**Gallus gallus Family with sequence similarity 91 member A1 (FAM91A1) [A0A1D5NU70]**

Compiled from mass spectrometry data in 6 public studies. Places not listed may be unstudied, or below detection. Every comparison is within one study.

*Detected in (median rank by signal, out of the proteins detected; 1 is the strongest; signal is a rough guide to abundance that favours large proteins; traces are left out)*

• midbrain | #2400 of 5800 (1 study)
• brain | #3100 of 6300 (1 study)
• DT40 cells | #3200 of 5100 (2 studies, 2700 to 3600)
• chondrogenic micromass culture | #3700 of 5900 (1 study)
• bursa of Fabricius (Gallus gallus with Reticuloendotheliosis virus) | #3600 of 5600 (1 study)